== Mus musculus Lmbrd2, G-protein coupled receptor-associated protein LMBRD2 ==

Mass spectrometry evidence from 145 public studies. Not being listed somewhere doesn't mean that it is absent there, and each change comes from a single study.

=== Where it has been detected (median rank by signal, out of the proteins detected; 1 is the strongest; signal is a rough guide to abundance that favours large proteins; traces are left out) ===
• splenic red pulp macrophages; #530 of 6400 (1 study)
• bone marrow inflammatory monocytes; #1100 of 6700 (1 study)
• NSC-34 cells; #1800 of 6300 (1 study)
• thalamus; #2800 of 8800 (1 study)
• colon epithelium (Mus musculus with Citrobacter rodentium); #2400 of 6300 (1 study)
• kidney tubules; #2400 of 6100 (2 studies, 2300 to 2600)
• stomach; #2600 of 7100 (1 study)
• MH22a cells; #2500 of 6300 (1 study)
• GT1-7 cells; #1900 of 3700 (1 study)
• large intestine; #2800 of 7300 (1 study)
• forebrain; #2900 of 7600 (1 study)
• lung fibroblasts; #2900 of 7100 (1 study)
• Neuro-2a cells; #3000 of 7200 (2 studies, 2900 to 3100)
• MIN6 cells; #3200 of 8300 (1 study)
• cortical astrocytes; #2900 of 6500 (1 study)
• spleen; #2900 of 6600 (3 studies, 1900 to 5800)
• B16 cells; #2800 of 5600 (1 study)
• kidney; #3000 of 6600 (11 studies, middle half 2700 to 3600)
• muscle; #2200 of 3500 (1 study)
• prefrontal cortex; #2700 of 5100 (3 studies, 2400 to 2900)
• colon; #3700 of 8800 (3 studies, 1900 to 6000)
• cultured hippocampal neurons; #2600 of 4400 (1 study)
• colon epithelial cells; #3300 of 6800 (3 studies, 2500 to 3800)
• bone marrow-derived macrophages; #3500 of 7800 (1 study)
• primary neurons; #3800 of 9200 (1 study)
• submandibular gland; #2500 of 3900 (1 study)
• ML-1 cells; #3400 of 7000 (1 study)
• thoracic aorta; #3600 of 7900 (1 study)
• dentate gyrus; #2800 of 4700 (1 study)
• podocytes; #2500 of 3500 (1 study)
• sublingual gland; #2600 of 3900 (1 study)
• frontal cortex; #2700 of 4200 (1 study)
• N9 microglia; #3400 of 6300 (1 study)
• brain; #3300 of 6100 (19 studies, middle half 3000 to 3800)
• hippocampus; #3200 of 5600 (16 studies, middle half 2800 to 4100)
• cortical neurons; #3700 of 7300 (2 studies, 3200 to 4100)
• pancreas; #3700 of 7400 (2 studies, 3300 to 4200)
• hippocampal neurons; #3800 of 7300 (2 studies, 3700 to 3800)
• pancreatic islets; #4000 of 8400 (3 studies, 4000 to 5200)
• BV-2 cells; #4000 of 8100 (1 study)
• glomerulus; #3600 of 6200 (2 studies, 2100 to 5100)
• B16-F10 cells; #3900 of 7400 (1 study)
• Paneth cells (Mus musculus with Salmonella enterica); #3100 of 4600 (1 study)
• hepatoma cells; #4300 of 8600 (1 study)
• striatum; #3900 of 7200 (4 studies, 3200 to 4400)
• kidney glomerulus; #4300 of 8800 (1 study)
• proximal colon; #3700 of 5900 (1 study)
• hypothalamus; #3900 of 6700 (4 studies, 3500 to 4500)
• embryonic fibroblasts; #4300 of 7700 (5 studies, 200 to 5600)
• lung; #3500 of 5000 (3 studies, 2400 to 4000)
• NIH-3T3 cells; #4100 of 6800 (1 study)
• hippocampal graft (Homo sapiens with Mus musculus); #4300 of 7600 (1 study)
• Th2 cells; #4200 of 7200 (1 study)
• distal colon; #3800 of 6000 (1 study)
• retina; #4200 of 7300 (1 study)
• cancer-associated fibroblasts; #3700 of 5500 (1 study)
• spermatocytes; #4200 of 7000 (1 study)
• hepatocytes; #4500 of 7700 (2 studies, 4100 to 4800)
• MutuDC cells; #4100 of 6400 (1 study)
• liver; #4400 of 7300 (12 studies, middle half 4000 to 5100)
• ileum; #4000 of 6100 (1 study)
• microglia; #4200 of 6700 (4 studies, 3200 to 5400)
• cerebral cortex; #4300 of 6900 (6 studies, 2500 to 4700)
• cortex; #4400 of 6700 (1 study)
• lymph node T cells; #4600 of 7000 (1 study)
• small intestine; #4600 of 6900 (1 study)
• dorsal root ganglion; #5300 of 8800 (2 studies, 5200 to 5500)
• intestinal epithelial cells; #4900 of 7300 (1 study)
• Hepa 1-6 cells; #5100 of 7800 (1 study)
• CD8+ T cells; #5200 of 7700 (1 study)
• fibroblasts; #5500 of 7900 (1 study)
• spinal cord macrophages; #5600 of 8400 (1 study)

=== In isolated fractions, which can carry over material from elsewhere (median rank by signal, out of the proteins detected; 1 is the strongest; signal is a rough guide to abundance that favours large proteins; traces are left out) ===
• brain, extracellular vesicles; #990 of 3700 (1 study)

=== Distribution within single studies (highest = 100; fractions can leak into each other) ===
• brain 100, kidney 91, liver 53
• stomach 100, large intestine 99, kidney 87, spleen 79, down to bone marrow 44
• fractions of 4T1 cells: 2800 g pellet 100, large extracellular vesicles 38, motile vesicles 31, blebbisomes 30, down to small extracellular vesicles 24

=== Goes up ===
• FOXK1 overexpression vs empty vector, both activated with CD3/CD28 for 48 h — primary CD4+ T cells from mice transduced with a Foxk1 vector vs primary CD4+ T cells from mice transduced with an empty vector — 1.8-fold (n=4)
• differentiated enterocyte-like state (Wnt inhibition with IWP-2) vs crypt-like state (Wnt stimulation with CHIR99021) — mini-gut organoids grown from mouse Lgr5+ intestinal stem cells in Matrigel — 1.7-fold (n=3)
• differentiated (Wnt inhibition, IWP-2) vs crypt-like (Wnt stimulation, CHIR99021) — mini-gut organoids grown in Matrigel from mouse Lgr5+ intestinal stem cells — 1.6-fold (n=3)
• 4 weeks vs 1 week of age — kidney of C57BL/6J mice — 1.7-fold (n=10)
• C26 tumour-bearing cachexia vs PBS control, both vehicle-treated — liver of adult male CD2F1 mice — 1.6-fold (n=4)
• day 21 vs day 7 of osteogenic differentiation — matrix vesicles isolated from extracellular matrix of MC3T3-E1 mouse osteoblast cultures — 1.6-fold (n=3)
• osmotic stress (sucrose 450 mosm/L, 24 h) vs control medium, both mock transfected — mouse embryonic fibroblast (MEF) cells — 2.2-fold (n=5)
• osmotic stress (sucrose 450 mosm/L, 24 h) vs control medium, both Bpgm knockdown — mouse embryonic fibroblast (MEF) cells — 2.4-fold (n=5)
• zygotene vs leptotene spermatocytes — sorted male germ cells from mouse testis — 2.1-fold (n=3)
• 4 weeks vs 1 week of age — spleen of C57BL/6J mice — 1.6-fold (n=10)

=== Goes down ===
• Eif4a1 knockout vs wild type — splenic B cells from Cd23-cre mice activated for 24 h on CD40L-expressing feeder cells with IL-4 — 3.3-fold (n=3)

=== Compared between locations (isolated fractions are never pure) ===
• dorsal spinal cord vs dorsal root ganglia — Mus musculus — 1.6-fold higher (n=6)
• kidney vs liver, ZT10 — Mus musculus nuclear extract — 5.2-fold higher (n=3)
• liver vs brain — Mus musculus — 1.9-fold lower (n=2)

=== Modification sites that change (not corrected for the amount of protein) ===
• S610 phosphorylation (Q8C561): high KCl (56 mM, 5 min) vs low KCl (5.6 mM, 5 min) — cultured hippocampal neurons from mouse embryos (DIV21) — 1.9-fold higher (n=4)
• S610 phosphorylation (Q8C561): pilocarpine-induced status epilepticus vs mock treatment, both 4 h after, diazepam given to both — hippocampus of adult male C57BL/6N mice — 1.3-fold lower (n=4)